# I79_005532 (Ras-related protein Ral-B), Cricetulus griseus

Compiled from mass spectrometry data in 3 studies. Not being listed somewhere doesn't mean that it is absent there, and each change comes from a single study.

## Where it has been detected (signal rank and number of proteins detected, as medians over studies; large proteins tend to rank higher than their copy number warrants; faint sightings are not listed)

- CHO-K1GS cells — #1500 of 4700 (1 study)
- CHO-K1 cells — #3000 of 5000 (2 studies, 2700 to 3200)

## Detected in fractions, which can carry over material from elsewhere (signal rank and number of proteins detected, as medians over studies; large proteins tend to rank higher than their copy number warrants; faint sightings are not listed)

- CHO cells, subcellular fractions pooled — #1200 of 4600 (1 study)